## Double-stranded RNA-specific adenosine deaminase (Q59EC0), Homo sapiens

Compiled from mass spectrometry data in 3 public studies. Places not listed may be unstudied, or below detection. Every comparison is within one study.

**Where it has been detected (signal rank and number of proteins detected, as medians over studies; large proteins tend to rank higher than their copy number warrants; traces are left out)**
GAMG cells [rank 1200 of 7400 (1 study)]
gingival fibroblasts (Homo sapiens with Human alphaherpesvirus 1) [rank 2000 of 5200 (1 study)]

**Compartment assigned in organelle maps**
nucleus [HEK293 cells]

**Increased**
HSV-1 infection 72 h vs 0 h [human gingival fibroblasts cultured in vitro]: 1.6× (n=3)